# Felis catus PDXK – Pyridoxal kinase [A0ABI7XNQ4]

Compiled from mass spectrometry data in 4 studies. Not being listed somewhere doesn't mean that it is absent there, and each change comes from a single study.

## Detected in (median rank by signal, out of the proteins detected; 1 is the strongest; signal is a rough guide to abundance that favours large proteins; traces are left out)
brain — rank 120 of 1300 (1 study)
renal cortex — rank 680 of 2600 (1 study)
renal medulla — rank 750 of 2400 (1 study)
connective tissue — rank 1100 of 1800 (1 study)
oocytes — rank 1900 of 3200 (1 study)